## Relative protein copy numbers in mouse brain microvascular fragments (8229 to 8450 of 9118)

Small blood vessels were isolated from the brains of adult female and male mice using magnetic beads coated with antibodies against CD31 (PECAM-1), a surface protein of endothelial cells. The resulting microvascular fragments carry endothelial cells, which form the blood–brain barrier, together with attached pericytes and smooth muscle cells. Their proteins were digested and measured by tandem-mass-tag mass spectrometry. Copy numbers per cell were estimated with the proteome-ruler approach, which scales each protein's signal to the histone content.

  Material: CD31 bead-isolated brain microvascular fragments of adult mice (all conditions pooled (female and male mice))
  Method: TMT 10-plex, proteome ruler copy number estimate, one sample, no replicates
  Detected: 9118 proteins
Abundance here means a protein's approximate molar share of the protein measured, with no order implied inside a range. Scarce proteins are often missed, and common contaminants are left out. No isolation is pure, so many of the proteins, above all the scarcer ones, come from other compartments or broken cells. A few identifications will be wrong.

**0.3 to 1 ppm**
Abca8b (ABC-type organic anion transporter ABCA8B) [Q8K440]; Abcc6 (ATP-binding cassette sub-family C member 6) [Q9R1S7]; Abcg3 (ATP binding cassette subfamily G member 3) [ENSMUSP00000120179.2]; Abtb2 (Ankyrin repeat and BTB/POZ domain-containing protein 2) [Q7TQI7]; Acap3 (ArfGAP with coiled-coil, ankyrin repeat and PH domains 3) [ENSMUSP00000078040.6]; Acat3 (acetyl-Coenzyme A acetyltransferase 3) [ENSMUSP00000045912.6]; Acta1 (Actin, alpha skeletal muscle) [P68134]; Actg2 (Actin, gamma-enteric smooth muscle) [P63268].
Actn3 (Alpha-actinin-3) [O88990]; Adam11 (Disintegrin and metalloproteinase domain-containing protein 11) [Q9R1V4]; Adgrl1 (Adhesion G protein-coupled receptor L1) [Q80TR1]; Afm (Afamin) [O89020]; Ambra1 (Activating molecule in BECN1-regulated autophagy protein 1) [A2AH22]; Ankrd11 (Ankyrin repeat domain-containing protein 11) [E9Q4F7]; Apob (Apolipoprotein B-100) [E9Q414]; Arhgap12 (Rho GTPase-activating protein 12) [Q8C0D4].
Arhgef3 (Rho guanine nucleotide exchange factor 3) [Q91X46]; Arl5a (ADP-ribosylation factor-like protein 5A) [Q80ZU0]; Arl5b (ADP-ribosylation factor-like 5B) [ENSMUSP00000017562.7]; Arsk (Arylsulfatase K) [Q9D2L1]; Asap3 (Arf-GAP with SH3 domain, ANK repeat and PH domain-containing protein 3) [Q5U464]; Asxl2 (ASXL transcriptional regulator 2) [ENSMUSP00000106846.4]; Axin1 (axin 1) [ENSMUSP00000132000.3]; Bank1 (B cell scaffold protein with ankyrin repeats 1) [ENSMUSP00000142996.2].
Bbox1 (Gamma-butyrobetaine dioxygenase) [Q924Y0]; Bclaf1 (BCL2-associated transcription factor 1) [ENSMUSP00000090349.4]; Bcor (BCL-6 corepressor) [Q8CGN4]; Bscl2 (Seipin) [Q9Z2E9]; C1s1 (complement component 1, s subcomponent 1) [ENSMUSP00000125531.2]; Cabin1 (calcineurin binding protein 1) [ENSMUSP00000001712.7]; Cacnb3 (calcium channel, voltage-dependent, beta 3 subunit) [ENSMUSP00000104778.2]; Cadps (Calcium-dependent secretion activator 1) [Q80TJ1].
Casp4 (Caspase-4) [P70343]; Cast (calpastatin) [ENSMUSP00000152118.2]; Cblb (Casitas B-lineage lymphoma b) [ENSMUSP00000110115.2]; Ccdc88b (Coiled-coil domain-containing protein 88B) [Q4QRL3]; Ccdc97 (Coiled-coil domain-containing protein 97) [Q9DBT3]; Cep152 (Centrosomal protein of 152 kDa) [A2AUM9]; Cep192 (centrosomal protein 192) [ENSMUSP00000025425.6]; Cep63 (Centrosomal protein of 63 kDa) [Q3UPP8].
Ces1b (carboxylesterase 1B) [ENSMUSP00000105210.2]; Chd6 (Chromodomain-helicase-DNA-binding protein 6) [A3KFM7]; Chrm4 (Muscarinic acetylcholine receptor M4) [P32211]; Chst12 (Carbohydrate sulfotransferase 12) [Q99LL3]; Chst2 (Carbohydrate sulfotransferase 2) [Q80WV3]; Ckm (Creatine kinase M-type) [P07310]; Clstn2 (Calsyntenin-2) [Q9ER65]; Cntnap2 (contactin associated protein-like 2) [ENSMUSP00000110288.2].
Cpne7 (Copine-7) [Q0VE82]; Crtc1 (CREB-regulated transcription coactivator 1) [Q68ED7]; Cyp4b1 (Cytochrome P450 4B1) [Q64462]; Dapk1 (Death-associated protein kinase 1) [Q80YE7]; Dcaf10 (DDB1- and CUL4-associated factor 10) [A2AKB9]; Dcp1b (mRNA-decapping enzyme 1B) [Q3U564]; Dgkh (diacylglycerol kinase, eta) [ENSMUSP00000154554.2]; Dgki (diacylglycerol kinase, iota) [ENSMUSP00000138628.2].
Dgkq (Diacylglycerol kinase theta) [Q6P5E8]; Dlgap1 (DLG associated protein 1) [ENSMUSP00000094890.3]; Dlgap2 (Disks large-associated protein 2) [Q8BJ42]; Dmxl2 (DmX-like protein 2) [Q8BPN8]; Dnajc27 (DnaJ homolog subfamily C member 27) [Q8CFP6]; Dock3 (dedicator of cyto-kinesis 3) [ENSMUSP00000047652.5]; Ep300 (Histone acetyltransferase p300) [B2RWS6]; Epc1 (Enhancer of polycomb homolog 1) [Q8C9X6].
Epg5 (Ectopic P granules protein 5 homolog) [Q80TA9]; Eppk1 (epiplakin 1) [ENSMUSP00000159440.2]; Fam110a (Protein FAM110A) [Q8R184]; Fam135a (Protein FAM135A) [Q6NS59]; Fbln2 (Fibulin-2) [P37889]; Fbxo33 (F-box only protein 33) [Q8VE08]; Fbxo41 (F-box only protein 41) [Q6NS60]; Fbxo44 (F-box protein 44) [ENSMUSP00000117013.2].
Fgfr1 (Fibroblast growth factor receptor 1) [P16092]; Fkrp (Ribitol 5-phosphate transferase FKRP) [Q8CG64]; Fnip1 (folliculin interacting protein 1) [ENSMUSP00000121399.2]; Gabra1 (Gamma-aminobutyric acid receptor subunit alpha-1) [P62812]; Gabrb1 (Gamma-aminobutyric acid receptor subunit beta-1) [P50571]; Gapdhs (glyceraldehyde-3-phosphate dehydrogenase, spermatogenic) [ENSMUSP00000074317.5]; Gcnt1 (Beta-1,3-galactosyl-O-glycosyl-glycoprotein beta-1,6-N-acetylglucosaminyltransferase) [Q09324]; GOLGA7B (Golgin subfamily A member 7B) [Q9D428].
Gorab (RAB6-interacting golgin) [Q8BRM2]; Gpat3 (Glycerol-3-phosphate acyltransferase 3) [Q8C0N2]; Gpc1 (Glypican-1) [Q9QZF2]; Gpr158 (Metabotropic glycine receptor) [Q8C419]; Grid1 (Glutamate receptor ionotropic, delta-1) [Q61627]; Gse1 (Genetic suppressor element 1) [Q3U3C9]; Gtf3c2 (general transcription factor IIIC, polypeptide 2, beta) [ENSMUSP00000144489.2]; Hap1 (huntingtin-associated protein 1) [ENSMUSP00000134625.2].
Hirip3 (HIRA-interacting protein 3) [Q8BLH7]; Hook2 (hook microtubule tethering protein 2) [ENSMUSP00000148237.2]; Hspa1b (Heat shock 70 kDa protein 1B) [P17879]; Ighv1-18 (immunoglobulin heavy variable V1-18) [ENSMUSP00000142064.2]; Immt (inner membrane protein, mitochondrial) [ENSMUSP00000128967.2]; Inpp4b (inositol polyphosphate-4-phosphatase, type II) [ENSMUSP00000131324.2]; Jade3 (Protein Jade-3) [Q6IE82]; Kat14 (Cysteine-rich protein 2-binding protein) [Q8CID0].
Kcnc3 (potassium voltage gated channel, Shaw-related subfamily, member 3) [ENSMUSP00000146988.2]; Kdm5c (Lysine-specific demethylase 5C) [P41230]; Klhl4 (kelch-like 4) [ENSMUSP00000118072.2]; Klhl7 (kelch-like 7) [ENSMUSP00000143000.2]; Kmt2b (Histone-lysine N-methyltransferase 2B) [O08550]; Kmt2e (Inactive histone-lysine N-methyltransferase 2E) [Q3UG20]; Kptn (kaptin) [ENSMUSP00000006178.5]; Lca5 (Leber congenital amaurosis 5 (human)) [ENSMUSP00000034793.8].
Lgi2 (Leucine-rich repeat LGI family member 2) [Q8K4Z0]; Limk1 (LIM-domain containing, protein kinase) [ENSMUSP00000106864.2]; Lmtk2 (Serine/threonine-protein kinase LMTK2) [Q3TYD6]; Lpin2 (Phosphatidate phosphatase LPIN2) [Q99PI5]; Lrch2 (Leucine-rich repeat and calponin homology domain-containing protein 2) [Q3UMG5]; Lrig2 (leucine-rich repeats and immunoglobulin-like domains 2) [ENSMUSP00000142540.2]; Lrrc49 (leucine rich repeat containing 49) [ENSMUSP00000109666.2]; Lrrcc1 (leucine rich repeat and coiled-coil domain containing 1) [ENSMUSP00000126560.2].
Lrrtm1 (Leucine-rich repeat transmembrane neuronal protein 1) [Q8K377]; Lztr1 (Leucine-zipper-like transcriptional regulator 1) [Q9CQ33]; Maff (Transcription factor MafF) [O54791]; Matk (megakaryocyte-associated tyrosine kinase) [ENSMUSP00000100965.4]; Mbtps1 (Membrane-bound transcription factor site-1 protease) [Q9WTZ2]; Mdn1 (midasin AAA ATPase 1) [ENSMUSP00000136222.2]; Mettl1 (methyltransferase like 1) [ENSMUSP00000113030.2]; Mga (MAX gene associated) [ENSMUSP00000078853.6].
Mgme1 (Mitochondrial genome maintenance exonuclease 1) [Q9CXC3]; Mical2 ([F-actin]-monooxygenase MICAL2) [Q8BML1]; Mindy4 (Probable ubiquitin carboxyl-terminal hydrolase MINDY-4) [Q3UQI9]; Mlx (MAX-like protein X) [ENSMUSP00000102924.4]; Mme (Neprilysin) [Q61391]; Mon2 (Protein MON2 homolog) [Q80TL7]; Mrm3 (rRNA methyltransferase 3, mitochondrial) [Q5ND52]; Mrpl17 (mitochondrial ribosomal protein L17) [ENSMUSP00000148082.2].
Mterf2 (Transcription termination factor 2, mitochondrial) [Q8BKY8]; Mthfd2 (Bifunctional methylenetetrahydrofolate dehydrogenase/cyclohydrolase, mitochondrial) [P18155]; Mtss2 (Protein MTSS 2) [Q6P9S0]; Myo18a (myosin XVIIIA) [ENSMUSP00000117044.4]; Myo5b (myosin VB) [ENSMUSP00000073790.7]; Naaladl2 (N-acetylated alpha-linked acidic dipeptidase-like 2) [ENSMUSP00000144706.2]; Nav1 (neuron navigator 1) [ENSMUSP00000140322.3]; Ncln (nicalin) [ENSMUSP00000112744.2].
Ncoa6 (nuclear receptor coactivator 6) [ENSMUSP00000045386.6]; Nde1 (Nuclear distribution protein nudE homolog 1) [Q9CZA6]; Ndor1 (NADPH-dependent diflavin oxidoreductase 1) [A2AI05]; Nrxn3 (neurexin III) [ENSMUSP00000127407.2]; Nt5c1a (Cytosolic 5'-nucleotidase 1A) [A3KFX0]; Obsl1 (obscurin-like 1) [ENSMUSP00000109197.4]; P2ry1 (P2Y purinoceptor 1) [P49650]; Papolg (Poly(A) polymerase gamma) [Q6PCL9].
Paqr3 (progestin and adipoQ receptor family member III) [ENSMUSP00000108592.2]; Patj (InaD-like protein) [Q63ZW7]; Pcbp3 (Poly(rC)-binding protein 3) [P57722]; Pcdh1 (protocadherin 1) [ENSMUSP00000055199.7]; Pcdh17 (protocadherin 17) [ENSMUSP00000071325.6]; Pcsk2 (Neuroendocrine convertase 2) [P21661]; Pdgfra (Platelet-derived growth factor receptor alpha) [P26618]; Pex5l (peroxisomal biogenesis factor 5-like) [ENSMUSP00000103861.2].
Piezo1 (piezo-type mechanosensitive ion channel component 1) [ENSMUSP00000114584.3]; Piga (phosphatidylinositol glycan anchor biosynthesis, class A) [ENSMUSP00000146808.2]; Pik3r3 (phosphoinositide-3-kinase regulatory subunit 3) [ENSMUSP00000102099.3]; Pitpnc1 (phosphatidylinositol transfer protein, cytoplasmic 1) [ENSMUSP00000046337.7]; Pknox2 (Homeobox protein PKNOX2) [Q8BG99]; Plekhh3 (Pleckstrin homology domain-containing family H member 3) [Q8VCE9]; Polr2m (DNA-directed RNA polymerase II subunit GRINL1A) [Q6P6I6]; Polr3g (DNA-directed RNA polymerase III subunit RPC7) [Q6NXY9].
Ppm1m (protein phosphatase 1M) [ENSMUSP00000075607.6]; Proser1 (Proline and serine-rich protein 1) [Q5PRE5]; R3hdm1 (R3H domain containing 1) [ENSMUSP00000043103.5]; Rgl3 (Ral guanine nucleotide dissociation stimulator-like 3) [Q3UYI5]; Ric1 (RAB6A GEF complex partner 1) [ENSMUSP00000124727.2]; Rnf168 (E3 ubiquitin-protein ligase RNF168) [Q80XJ2]; Rnf216 (E3 ubiquitin-protein ligase RNF216) [P58283]; Rp9 (retinitis pigmentosa 9 (human)) [ENSMUSP00000150271.2].
Rreb1 (Ras-responsive element-binding protein 1) [Q3UH06]; Rrn3 (RNA polymerase I-specific transcription initiation factor RRN3) [B2RS91]; Rtn2 (Reticulon-2) [O70622]; Rubcn (RUN domain and cysteine-rich domain containing, Beclin 1-interacting protein) [ENSMUSP00000113087.2]; Rundc1 (RUN domain-containing protein 1) [Q0VDN7]; Samtor (S-adenosylmethionine sensor upstream of mTORC1) [Q8BXK4]; Sdccag8 (Serologically defined colon cancer antigen 8 homolog) [Q80UF4]; Senp6 (Sentrin-specific protease 6) [Q6P7W0].
Serpina3n (serine (or cysteine) peptidase inhibitor, clade A, member 3N) [ENSMUSP00000021506.6]; Serpind1 (Heparin cofactor 2) [P49182]; Setd1b (Histone-lysine N-methyltransferase SETD1B) [Q8CFT2]; Setdb2 (SET domain, bifurcated 2) [ENSMUSP00000124696.2]; Sirt3 (sirtuin 3) [ENSMUSP00000121151.3]; Slc15a2 (solute carrier family 15 (H+/peptide transporter), member 2) [ENSMUSP00000132663.3]; Slc24a3 (solute carrier family 24 (sodium/potassium/calcium exchanger), member 3) [ENSMUSP00000079897.4]; Slc43a1 (Large neutral amino acids transporter small subunit 3) [Q8BSM7].
Smad6 (Mothers against decapentaplegic homolog 6) [O35182]; Smc4 (structural maintenance of chromosomes 4) [ENSMUSP00000103433.2]; Sp2 (Sp2 transcription factor) [ENSMUSP00000051403.7]; Sp4 (trans-acting transcription factor 4) [ENSMUSP00000026367.11]; Srms (src-related kinase lacking C-terminal regulatory tyrosine and N-terminal myristylation sites) [ENSMUSP00000016498.5]; St7l (Suppressor of tumorigenicity 7 protein-like) [Q8K4P7]; Stat5a (Signal transducer and activator of transcription 5A) [P42230]; Synj2 (synaptojanin 2) [ENSMUSP00000111456.2].
Tab2 (TGF-beta-activated kinase 1 and MAP3K7-binding protein 2) [Q99K90]; Tab3 (TGF-beta-activated kinase 1 and MAP3K7-binding protein 3) [Q571K4]; Tfpt (TCF3 fusion partner homolog) [Q3U1J1]; Tlr12 (Toll-like receptor 12) [Q6QNU9]; Tlr13 (Toll-like receptor 13) [Q6R5N8]; Tnfrsf1a (Tumor necrosis factor receptor superfamily member 1A) [P25118]; Tnfrsf21 (Tumor necrosis factor receptor superfamily member 21) [Q9EPU5]; Tnk2 (tyrosine kinase, non-receptor, 2) [ENSMUSP00000110778.2].
Tnks (Poly [ADP-ribose] polymerase tankyrase-1) [Q6PFX9]; Topbp1 (DNA topoisomerase 2-binding protein 1) [Q6ZQF0]; Trim39 (tripartite motif-containing 39) [ENSMUSP00000039790.7]; Trpc3 (Short transient receptor potential channel 3) [Q9QZC1]; Ttc3 (tetratricopeptide repeat domain 3) [ENSMUSP00000112801.2]; Txlnb (Beta-taxilin) [Q8VBT1]; Urgcp (Up-regulator of cell proliferation) [Q5NCI0]; Usp2 (Ubiquitin carboxyl-terminal hydrolase 2) [O88623].
Usp32 (Ubiquitin carboxyl-terminal hydrolase 32) [F8VPZ3]; Usp34 (Ubiquitin carboxyl-terminal hydrolase 34) [Q6ZQ93]; Usp43 (ubiquitin specific peptidase 43) [ENSMUSP00000104317.2]; Wdtc1 (WD and tetratricopeptide repeats 1) [ENSMUSP00000101526.2]; Wipf2 (WAS/WASL-interacting protein family member 2) [Q6PEV3]; Yod1 (Ubiquitin thioesterase OTU1) [Q8CB27]; Zbtb21 (zinc finger and BTB domain containing 21) [ENSMUSP00000052127.8]; Zbtb33 (zinc finger and BTB domain containing 33) [ENSMUSP00000118993.2].
Zcchc4 (rRNA N(6)-adenosine-methyltransferase ZCCHC4) [Q8BKW4]; Zfp280d (zinc finger protein 280D) [ENSMUSP00000138857.2]; Znf263 (Zinc finger protein 263) [Q8CF60]; Znf335 (Zinc finger protein 335) [A2A5K6]; Znf668 (Zinc finger protein 668) [Q8K2R5]; Znhit2 (Zinc finger HIT domain-containing protein 2) [Q9QY66].